# Mus musculus Metabotropic glutamate receptor 6 (Grm6) [Q5NCH9]

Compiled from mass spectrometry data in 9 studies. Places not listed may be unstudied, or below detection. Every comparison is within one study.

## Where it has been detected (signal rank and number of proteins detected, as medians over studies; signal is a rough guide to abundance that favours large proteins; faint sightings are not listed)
retina: #2900 of 6100 (5 studies, 2300 to 3400)
neural retina: #3000 of 6200 (2 studies, 2500 to 3500)

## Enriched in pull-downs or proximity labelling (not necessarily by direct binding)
light irradiation (100 mA) vs no light, in biotin-labeled proteins enriched from mouse cerebellum after in vivo photo-proximity labeling with GRID2 nanobody Nb381-DBF and labeling reagent 1: 6.2x (n=2)
light irradiation (100 mA) vs no light, in biotin-labeled proteins enriched from mouse cerebellum after in vivo photo-proximity labeling with GRID2 nanobody Nb381-DBF and labeling reagent 2: quantified only in light 100 mA (n=2)
light irradiation (50 mA) vs 0 mA, in biotin-labeled proteins enriched from mouse cerebellum after in vivo photo-proximity labeling with GRID2 nanobody Nb381-DBF and labeling reagent 2: quantified only in light 50 mA (n=2)
light irradiation (100 mA) vs no light, in biotin-labeled proteins enriched from mouse cerebellum after in vivo photo-proximity labeling with GRID2 nanobody Nb381-DBF and labeling reagent 3 (Hyd-PEG4-dBt): 11x (n=2)
light irradiation (50 mA) vs no light, in biotin-labeled proteins enriched from mouse cerebellum after in vivo photo-proximity labeling with GRID2 nanobody Nb381-DBF and labeling reagent 3 (Hyd-PEG4-dBt): 8.2x (n=2)

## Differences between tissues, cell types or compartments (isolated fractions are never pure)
lung vs liver, in Mus musculus membranes: quantified only in Liver untreated (n=3)